## Protein content of cultured mouse primary hepatocytes at the start of an arachidonoyl-taurine time course (1 to 253 of 6589)

Hepatocytes from mice were cultured and lysed for label-free proteomics as the starting point (0 h) of a time course with arachidonoyl-taurine (ARA-T). ARA-T is an endogenous N-acyl taurine, a conjugate of the omega-6 fatty acid arachidonic acid with taurine. It has been proposed to protect the liver from diet-induced fat accumulation and inflammation by increasing fatty acid uptake and turnover.

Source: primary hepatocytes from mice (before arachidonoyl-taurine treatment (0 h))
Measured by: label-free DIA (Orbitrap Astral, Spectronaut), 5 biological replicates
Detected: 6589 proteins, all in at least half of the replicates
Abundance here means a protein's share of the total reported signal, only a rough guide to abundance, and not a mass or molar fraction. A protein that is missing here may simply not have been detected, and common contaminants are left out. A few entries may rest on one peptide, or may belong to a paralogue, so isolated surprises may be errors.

rank,symbol,share (%)
1,Cps1,3.7
2,Atp5f1b,1.7
3,Actb,1.6
4,Atp5f1a,1.4
5,Acaa2,1.3
6,Krt8,1.1
7,Uox,1
8,Aldh2,1
9,Hspe1,0.96
10,Cat,0.93
11,Hmgcs2,0.88
12,Etfa,0.85
13,Hspd1,0.83
14,Krt18,0.82
15,Scp2,0.78
16,Glud1,0.69
17,Otc,0.68
18,Got2,0.67
19,Mgst1,0.66
20,Slc25a5,0.62
21,Mdh2,0.62
22,Etfb,0.6
23,Cox4i1,0.58
24,Cyb5a,0.54
25,Acat1,0.51
26,Mtco2,0.48
27,Krt19,0.47
28,Hspa5,0.45
29,Pc,0.45
30,Aldh6a1,0.44
31,H3-5/H3-3a,0.44
32,Aldh4a1,0.43
33,Suclg1,0.43
34,Atp5po,0.42
35,P4hb,0.38
36,Hspa9,0.38
37,Acsm1,0.38
38,Sardh,0.37
39,Cox6c,0.35
40,Fabp1,0.35
41,Ndufa4,0.35
42,Phb1,0.34
43,Calr,0.34
44,Ces1d,0.34
45,Tst,0.33
46,H4c1,0.33
47,Cox5b,0.33
48,Uqcrc1,0.32
49,Atp5pb,0.32
50,Atp5pd,0.32
51,Pdia3,0.32
52,Pgrmc1,0.31
53,Ces1c,0.3
54,Hnrnpa2b1,0.3
55,Hadh,0.3
56,Hsp90b1,0.29
57,Ugt1a5,0.29
58,Decr1,0.29
59,Atp5me,0.28
60,Sod2,0.28
61,Vim,0.28
62,Eci1,0.28
63,Sod1,0.27
64,Gpx1,0.27
65,Acadm,0.27
66,Atp5f1d,0.27
67,Prdx3,0.26
68,Sdhb,0.26
69,Cox5a,0.26
70,Dmgdh,0.26
71,Acaa1b,0.26
72,Ugt2b17,0.25
73,Hadhb,0.25
74,Atp5pf,0.24
75,Echs1,0.24
76,Hibadh,0.24
77,Uqcrfs1,0.24
78,Cyc1,0.23
79,Aco2,0.23
80,Ak2,0.23
81,Ces3a,0.22
82,H1-4,0.22
83,Mtarc2,0.22
84,Agxt,0.22
85,Ehhadh,0.22
86,Ugt2b1,0.22
87,Maob,0.22
88,Slc25a3,0.21
89,Hmgcl,0.21
90,Prdx5,0.21
91,Cyp2e1,0.2
92,Acox1,0.2
93,Ak3,0.2
94,Acadl,0.2
95,Vdac1,0.2
96,Bdh1,0.19
97,Uqcrc2,0.19
98,Phb2,0.19
99,Bphl,0.19
100,Cycs,0.19
101,Cox6b1,0.19
102,Acsl1,0.19
103,Ivd,0.19
104,Suclg2,0.19
105,Slc25a4,0.19
106,Setd1a,0.19
107,Sdha,0.19
108,Hadha,0.19
109,Ass1,0.18
110,Aldh1b1,0.18
111,Etfdh,0.18
112,Nipsnap1,0.18
113,Hacl1,0.18
114,Slc25a13,0.18
115,Shmt2,0.18
116,Dlst,0.18
117,Atp5f1c,0.18
118,Ces1f,0.18
119,Hspa2,0.17
120,Atp5mf,0.17
121,Cyp27a1,0.17
122,Adh1,0.17
123,Idh2,0.17
124,Cs,0.17
125,H1-3,0.17
126,Tpm3-rs7,0.16
127,Hsd17b4,0.16
128,Rida,0.15
129,Cyp2d10,0.15
130,Mttp,0.15
131,Glyat,0.15
132,Alb,0.15
133,Bhmt,0.15
134,Aldh3a2,0.15
135,Dld,0.15
136,Cyb5r3,0.14
137,Hint2,0.14
138,Hsd11b1,0.14
139,Cyp2c29,0.14
140,Dbt,0.14
141,Uqcrb,0.14
142,Pon1,0.14
143,Mtatp8,0.14
144,Aldh7a1,0.14
145,Aass,0.14
146,Uqcrh,0.14
147,Oat,0.13
148,Ppib,0.13
149,Hspa8,0.13
150,Gatd3,0.13
151,Ugt1a1,0.13
152,Gstk1,0.13
153,Acadvl,0.13
154,Eef1a1,0.13
155,Isoc2a,0.12
156,Gapdh,0.12
157,Pcca,0.12
158,Cisd1,0.12
159,Cox7a2,0.12
160,Psap,0.12
161,Hsd17b10,0.12
162,Acads,0.12
163,Suox,0.12
164,Rplp2,0.12
165,Por,0.12
166,H2az1/H2az2,0.12
167,Ugt2b36,0.12
168,Agmat,0.11
169,Acsf2,0.11
170,Cyp2a12,0.11
171,Ugt2a3,0.11
172,Ctsd,0.11
173,Nnt,0.11
174,Gcdh,0.11
175,Cyp2c54,0.11
176,Hoga1,0.11
177,Ethe1,0.11
178,Pdia6,0.11
179,Hnrnpu,0.11
180,Cyp2d26,0.11
181,Arg1,0.11
182,Vdac2,0.11
183,Hsp90ab1,0.11
184,Rpn1,0.11
185,Decr2,0.11
186,Canx,0.11
187,Ces2a,0.11
188,Ces1,0.1
189,Agxt2,0.1
190,Kmo,0.1
191,Urah,0.1
192,Atp1a1,0.1
193,Gm4952,0.1
194,Ftl1,0.1
195,Hspa1b,0.1
196,Aadac,0.1
197,Tufm,0.1
198,Sfxn1,0.099
199,Ap2a1,0.099
200,Fgb,0.097
201,Npm1,0.096
202,Plxnb2,0.096
203,Uqcrq,0.096
204,Ephx2,0.096
205,Ddost,0.095
206,Rdh7,0.095
207,Ephx1,0.095
208,Ctsb,0.095
209,Echdc3,0.094
210,Lrrc59,0.094
211,Uba52,0.094
212,H1-0,0.094
213,Aldh9a1,0.093
214,Aldh3a1,0.093
215,Ces2e,0.092
216,Csl,0.092
217,Slc27a5,0.091
218,Ndufs1,0.091
219,Fdx1,0.091
220,Timm13,0.091
221,Prdx1,0.091
222,Dlat,0.09
223,Ech1,0.089
224,Pdia4,0.089
225,Coq9,0.089
226,Pgrmc2,0.088
227,Saa1,0.088
228,Sucla2,0.088
229,Dhrs4,0.088
230,Atp1b1,0.088
231,Acaa1a,0.087
232,Tpm3,0.087
233,Aifm1,0.087
234,Cyp2c40,0.086
235,Slc25a10,0.085
236,Cpt2,0.085
237,Fh,0.084
238,Fgg,0.081
239,Lmna,0.081
240,Ces1b,0.081
241,Amacr,0.081
242,Lamp2,0.08
243,Gsta3,0.08
244,Ndufa8,0.08
245,Rell1,0.08
246,Lgals9,0.079
247,Ugt3a2,0.078
248,Aldob,0.078
249,Slc25a1,0.078
250,Bsg,0.078
251,Ndufb11,0.078
252,Nudt7,0.078
253,Hnrnpa3,0.077

Mitochondrial enzymes dominate the top of the list, including the urea-cycle enzymes carbamoyl-phosphate synthase 1 and ornithine transcarbamylase, the ketogenic enzyme HMG-CoA synthase 2 and the fatty acid oxidation thiolase Acaa2. Peroxisomal catalase and uricase, together with liver fatty acid-binding protein, also rank high, as expected for hepatocytes. Keratin 19, a bile-duct marker, ranks high as well, so the preparation may include some cholangiocytes or cells that changed character in culture.